# Protein content of human T24 bladder cancer cells treated with DMSO vehicle (1 to 229 of 2985)

T24 is a widely used cell line derived from a human urinary bladder carcinoma. These cells were cultured with 0.5% DMSO for 24 hours as the vehicle control in a study of the bacterial pigment violacein. Whole-cell lysates were digested with trypsin and analysed by label-free mass spectrometry.

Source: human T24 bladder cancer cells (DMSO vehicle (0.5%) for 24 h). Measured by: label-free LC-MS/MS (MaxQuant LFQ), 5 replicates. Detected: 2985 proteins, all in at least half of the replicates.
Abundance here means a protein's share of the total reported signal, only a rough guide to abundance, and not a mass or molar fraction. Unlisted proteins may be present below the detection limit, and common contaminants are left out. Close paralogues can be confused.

rank	gene	description	amount (%)
1	ACTG1	Actin, cytoplasmic 2	4.9
2	TUBA1C	Tubulin alpha-1C chain	1.8
3	GAPDH	Glyceraldehyde-3-phosphate dehydrogenase	1.8
4	EEF1A1/EEF1A1P5	Elongation factor 1-alpha 1	1.7
5	HSP90AA1	Heat shock protein HSP 90-alpha	1.7
6	PKM	Pyruvate kinase PKM	1.7
7	FLNA	Filamin-A	1.6
8	ENO1	Alpha-enolase	1.5
9	HSPA8	Heat shock cognate 71 kDa protein	1.4
10	MYH9	Myosin-9	1.4
11	ANXA2/ANXA2P2	Annexin A2	1.3
12	KRT18	Keratin, type I cytoskeletal 18	1.1
13	LMNA	Prelamin-A/C	0.99
14	HSPD1	60 kDa heat shock protein, mitochondrial	0.96
15	TUBB4B	Tubulin beta-4B chain	0.96
16	HSP90AB1	Heat shock protein HSP 90-beta	0.95
17	KRT7	Keratin, type II cytoskeletal 7	0.81
18	KRT8	Keratin, type II cytoskeletal 8	0.8
19	VIM	Vimentin	0.78
20	EEF2	Elongation factor 2	0.74
21	HSPA5	Endoplasmic reticulum chaperone BiP	0.72
22	ALDOA	Fructose-bisphosphate aldolase A	0.71
23	FLNB	Filamin-B	0.69
24	LDHA	L-lactate dehydrogenase A chain	0.62
25	TKT	Transketolase	0.58
26	AHNAK	Neuroblast differentiation-associated protein AHNAK	0.56
27	PPIA	Peptidyl-prolyl cis-trans isomerase A	0.55
28	PFN1	Profilin-1	0.54
29	TPI1	Triosephosphate isomerase	0.51
30	YWHAZ	14-3-3 protein zeta/delta	0.5
31	LDHB	L-lactate dehydrogenase B chain	0.49
32	HSP90B1	Endoplasmin	0.47
33	NCL	Nucleolin	0.47
34	P4HB	Protein disulfide-isomerase	0.45
35	ATP5F1B	ATP synthase F(1) complex subunit beta, mitochondrial	0.45
36	PDIA3	Protein disulfide-isomerase A3	0.44
37	CLTC	Clathrin heavy chain 1	0.43
38	ATP5F1A	ATP synthase F(1) complex subunit alpha, mitochondrial	0.42
39	SLC25A5	ADP/ATP translocase 2	0.4
40	FASN	Fatty acid synthase	0.39
41	EIF4A1	Eukaryotic initiation factor 4A-I	0.39
42	PGK1	Phosphoglycerate kinase 1	0.38
43	ACTN4	Alpha-actinin-4	0.37
44	CFL1	Cofilin-1	0.36
45	HSPA9	Stress-70 protein, mitochondrial	0.33
46	PRKDC	DNA-dependent protein kinase catalytic subunit	0.33
47	MSN	Moesin	0.32
48	ANXA1	Annexin A1	0.32
49	VCP	Transitional endoplasmic reticulum ATPase	0.32
50	HNRNPK	Heterogeneous nuclear ribonucleoprotein K	0.31
51	RPS27A/UBC/UBB	Ubiquitin-ribosomal protein eS31 fusion protein	0.31
52	PRDX1	Peroxiredoxin-1	0.3
53	TPM3	Tropomyosin alpha-3 chain	0.28
54	HNRNPA1/HNRNPA1L2/HNRNPA1L3	Heterogeneous nuclear ribonucleoprotein A1	0.28
55	HNRNPU	Heterogeneous nuclear ribonucleoprotein U	0.27
56	RPL4	Large ribosomal subunit protein uL4	0.27
57	TUBB	Tubulin beta chain	0.26
58	MDH2	Malate dehydrogenase, mitochondrial	0.26
59	GANAB	Neutral alpha-glucosidase AB	0.26
60	CCT8	T-complex protein 1 subunit theta	0.24
61	XRCC6	X-ray repair cross-complementing protein 6	0.24
62	HNRNPA2B1	Heterogeneous nuclear ribonucleoproteins A2/B1	0.24
63	NPM1	Nucleophosmin	0.23
64	H1-2	Histone H1.2	0.23
65	NME2	Nucleoside diphosphate kinase B	0.23
66	SFPQ	Splicing factor, proline- and glutamine-rich	0.23
67	EEF1G	Elongation factor 1-gamma	0.22
68	RPS9	Small ribosomal subunit protein uS4	0.22
69	TLN1	Talin-1	0.22
70	DDX5	Probable ATP-dependent RNA helicase DDX5	0.22
71	RPN1	Dolichyl-diphosphooligosaccharide--protein glycosyltransferase subunit 1	0.22
72	YWHAE	14-3-3 protein epsilon	0.22
73	DYNC1H1	Cytoplasmic dynein 1 heavy chain 1	0.22
74	CLIC1	Chloride intracellular channel protein 1	0.22
75	RPSA	Small ribosomal subunit protein uS2	0.21
76	KPNB1	Importin subunit beta-1	0.21
77	HNRNPM	Heterogeneous nuclear ribonucleoprotein M	0.21
78	CCT6A	T-complex protein 1 subunit zeta	0.21
79	CSE1L	Exportin-2	0.21
80	VDAC1	Non-selective voltage-gated ion channel VDAC1	0.21
81	SERPINH1	Serpin H1	0.2
82	RPS3	Small ribosomal subunit protein uS3	0.2
83	RPL6	Large ribosomal subunit protein eL6	0.2
84	PHB2	Prohibitin-2	0.2
85	RAN	GTP-binding nuclear protein Ran	0.2
86	SLC3A2	Amino acid transporter heavy chain SLC3A2	0.19
87	MYOF	Myoferlin	0.19
88	CCT3	T-complex protein 1 subunit gamma	0.19
89	PDIA4	Protein disulfide-isomerase A4	0.19
90	PHB1	Prohibitin 1	0.19
91	ANXA6	Annexin A6	0.19
92	XRCC5	X-ray repair cross-complementing protein 5	0.19
93	TGM2	Protein-glutamine gamma-glutamyltransferase 2	0.18
94	TUFM	Elongation factor Tu, mitochondrial	0.18
95	RPL7A	Large ribosomal subunit protein eL8	0.18
96	LMNB1	Lamin-B1	0.18
97	PTBP1	Polypyrimidine tract-binding protein 1	0.18
98	RPL7	Large ribosomal subunit protein uL30	0.18
99	PDIA6	Protein disulfide-isomerase A6	0.18
100	CCT2	T-complex protein 1 subunit beta	0.18
101	RPS18	Small ribosomal subunit protein uS13	0.18
102	GOT2	Aspartate aminotransferase, mitochondrial	0.17
103	PPIB	Peptidyl-prolyl cis-trans isomerase B	0.17
104	ACTN1	Alpha-actinin-1	0.17
105	CCT4	T-complex protein 1 subunit delta	0.17
106	IQGAP1	Ras GTPase-activating-like protein IQGAP1	0.17
107	RPS3A	Small ribosomal subunit protein eS1	0.17
108	LGALS1	Galectin-1	0.17
109	DHX9	ATP-dependent RNA helicase A	0.17
110	VCL	Vinculin	0.17
111	LRPPRC	Leucine-rich PPR motif-containing protein, mitochondrial	0.17
112	HSPA1B/HSPA1A	Heat shock 70 kDa protein 1B	0.16
113	UBA1	Ubiquitin-like modifier-activating enzyme 1	0.16
114	MYL6	Myosin light polypeptide 6	0.16
115	ACLY	ATP-citrate synthase	0.16
116	PCNA	Proliferating cell nuclear antigen	0.15
117	PABPC1	Polyadenylate-binding protein 1	0.15
118	TALDO1	Transaldolase	0.15
119	MATR3	Matrin-3	0.15
120	RPS8	Small ribosomal subunit protein eS8	0.15
121	RPS4X/RPS4Y2	Small ribosomal subunit protein eS4, X isoform	0.15
122	AHCY	Adenosylhomocysteinase	0.15
123	ATP1A1	Sodium/potassium-transporting ATPase subunit alpha-1	0.15
124	TCP1	T-complex protein 1 subunit alpha	0.15
125	EZR	Ezrin	0.15
126	PYGB	Glycogen phosphorylase, brain form	0.15
127	VDAC2	Non-selective voltage-gated ion channel VDAC2	0.15
128	CALR	Calreticulin	0.14
129	SHMT2	Serine hydroxymethyltransferase, mitochondrial	0.14
130	STIP1	Stress-induced-phosphoprotein 1	0.14
131	PLEC	Plectin	0.14
132	PLS3	Plastin-3	0.14
133	PGAM1	Phosphoglycerate mutase 1	0.14
134	YWHAB	14-3-3 protein beta/alpha	0.14
135	RPLP0/RPLP0P6	Large ribosomal subunit protein uL10	0.13
136	CCT5	T-complex protein 1 subunit epsilon	0.13
137	PCBP2	Poly(rC)-binding protein 2	0.13
138	DDX39B	Spliceosome RNA helicase DDX39B	0.13
139	GSTP1	Glutathione S-transferase P	0.13
140	RPL18	Large ribosomal subunit protein eL18	0.13
141	CANX	Calnexin	0.13
142	GLUD1/GLUD2	Glutamate dehydrogenase 1, mitochondrial	0.12
143	EEF1D	Elongation factor 1-delta	0.12
144	PSMD2	26S proteasome non-ATPase regulatory subunit 2	0.12
145	HNRNPH1	Heterogeneous nuclear ribonucleoprotein H	0.12
146	LRRC59	Leucine-rich repeat-containing protein 59	0.12
147	HMGB1	High mobility group protein B1	0.12
148	SFN	14-3-3 protein sigma	0.12
149	HSPE1	10 kDa heat shock protein, mitochondrial	0.12
150	ANXA5	Annexin A5	0.12
151	RPS13	Small ribosomal subunit protein uS15	0.12
152	NONO	Non-POU domain-containing octamer-binding protein	0.12
153	RPS16	Small ribosomal subunit protein uS9	0.12
154	MTHFD1	C-1-tetrahydrofolate synthase, cytoplasmic	0.12
155	HSPH1	Heat shock protein 105 kDa	0.12
156	FSCN1	Fascin	0.12
157	PA2G4	Proliferation-associated protein 2G4	0.12
158	PARP1	Poly [ADP-ribose] polymerase 1	0.12
159	IPO5	Importin-5	0.12
160	RACK1	Small ribosomal subunit protein RACK1	0.11
161	TAGLN2	Transgelin-2	0.11
162	RPL8	Large ribosomal subunit protein uL2	0.11
163	KRT19	Keratin, type I cytoskeletal 19	0.11
164	RPS19	Small ribosomal subunit protein eS19	0.11
165	DDX3X	ATP-dependent RNA helicase DDX3X	0.11
166	APMAP	Adipocyte plasma membrane-associated protein	0.11
167	ENO2	Gamma-enolase	0.1
168	G6PD	Glucose-6-phosphate 1-dehydrogenase	0.1
169	LMNB2	Lamin-B2	0.1
170	MYO1C	Unconventional myosin-Ic	0.1
171	HYOU1	Hypoxia up-regulated protein 1	0.1
172	CYB5R3	NADH-cytochrome b5 reductase 3	0.1
173	GLS	Glutaminase kidney isoform, mitochondrial	0.1
174	RPL13	Large ribosomal subunit protein eL13	0.1
175	KHSRP	Far upstream element-binding protein 2	0.099
176	SND1	Staphylococcal nuclease domain-containing protein 1	0.098
177	HK1	Hexokinase-1	0.098
178	HNRNPD	Heterogeneous nuclear ribonucleoprotein D0	0.098
179	EIF2S3/EIF2S3B	Eukaryotic translation initiation factor 2 subunit 3	0.098
180	ARHGDIA	Rho GDP-dissociation inhibitor 1	0.098
181	GDI2	Rab GDP dissociation inhibitor beta	0.097
182	TFRC	Transferrin receptor protein 1	0.097
183	CAP1	Adenylyl cyclase-associated protein 1	0.097
184	UQCRC2	Cytochrome b-c1 complex subunit 2, mitochondrial	0.096
185	RRBP1	Ribosome-binding protein 1	0.095
186	GPI	Glucose-6-phosphate isomerase	0.095
187	CCT7	T-complex protein 1 subunit eta	0.095
188	TRIM28	Transcription intermediary factor 1-beta	0.095
189	RPS25	Small ribosomal subunit protein eS25	0.095
190	CS	Citrate synthase, mitochondrial	0.092
191	HNRNPC	Heterogeneous nuclear ribonucleoproteins C1/C2	0.091
192	PRDX3	Thioredoxin-dependent peroxide reductase, mitochondrial	0.09
193	RPL11	Large ribosomal subunit protein uL5	0.09
194	EIF5A/EIF5AL1	Eukaryotic translation initiation factor 5A-1	0.089
195	RPS2	Small ribosomal subunit protein uS5	0.089
196	NAP1L1	Nucleosome assembly protein 1-like 1	0.089
197	SYNCRIP	Heterogeneous nuclear ribonucleoprotein Q	0.089
198	RAB7A	Ras-related protein Rab-7a	0.088
199	RPL3	Large ribosomal subunit protein uL3	0.088
200	RPS7	Small ribosomal subunit protein eS7	0.088
201	WDR1	WD repeat-containing protein 1	0.086
202	IMPDH2	Inosine-5'-monophosphate dehydrogenase 2	0.086
203	S100A6	Protein S100-A6	0.086
204	DDOST	Dolichyl-diphosphooligosaccharide--protein glycosyltransferase 48 kDa subunit	0.085
205	RPL27	Large ribosomal subunit protein eL27	0.085
206	RUVBL2	RuvB-like 2	0.085
207	RANGAP1	Ran GTPase-activating protein 1	0.085
208	CKAP4	Cytoskeleton-associated protein 4	0.084
209	PSMD13	26S proteasome non-ATPase regulatory subunit 13	0.084
210	CAV1	Caveolin-1	0.083
211	RPN2	Dolichyl-diphosphooligosaccharide--protein glycosyltransferase subunit 2	0.083
212	SET/SETSIP	Protein SET	0.083
213	RPL23A	Large ribosomal subunit protein uL23	0.083
214	SPTAN1	Spectrin alpha chain, non-erythrocytic 1	0.083
215	TRAP1	Heat shock protein 75 kDa, mitochondrial	0.083
216	RAB1B/RAB1C	Ras-related protein Rab-1B	0.082
217	DDX21	Nucleolar RNA helicase 2	0.082
218	YWHAQ	14-3-3 protein theta	0.082
219	RPL31	Large ribosomal subunit protein eL31	0.082
220	LCP1	Plastin-2	0.082
221	OAT	Ornithine aminotransferase, mitochondrial	0.081
222	CACYBP	Calcyclin-binding protein	0.081
223	RPL9	Large ribosomal subunit protein uL6	0.081
224	UQCRC1	Cytochrome b-c1 complex subunit 1, mitochondrial	0.079
225	NUMA1	Nuclear mitotic apparatus protein 1	0.079
226	RPL5	Large ribosomal subunit protein uL18	0.079
227	RPL10A	Large ribosomal subunit protein uL1	0.078
228	TARS1	Threonine--tRNA ligase 1, cytoplasmic	0.077
229	PPP2R1A	Serine/threonine-protein phosphatase 2A 65 kDa regulatory subunit A alpha isoform	0.077

The most abundant proteins are cytoskeletal and glycolytic housekeeping proteins such as cytoplasmic actin, tubulin, GAPDH, pyruvate kinase and enolase, together with chaperones like HSP90 and HSC70. Simple-epithelium keratins 7, 8 and 18 sit alongside vimentin, which fits a carcinoma line that co-expresses both kinds of intermediate filament.